ND2, NADH-ubiquinone oxidoreductase chain 2, Mesocricetus auratus

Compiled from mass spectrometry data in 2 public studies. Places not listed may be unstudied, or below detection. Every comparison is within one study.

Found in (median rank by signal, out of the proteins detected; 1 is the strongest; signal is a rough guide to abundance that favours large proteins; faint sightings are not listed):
  inferior colliculus; no. 1200 of 5000 (1 study)
  BHK-21 cells; no. 2800 of 7000 (1 study)

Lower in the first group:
  4 °C cold exposure vs 37 °C — hamster BHK-21 fibroblast cells — 1.5× (n=4)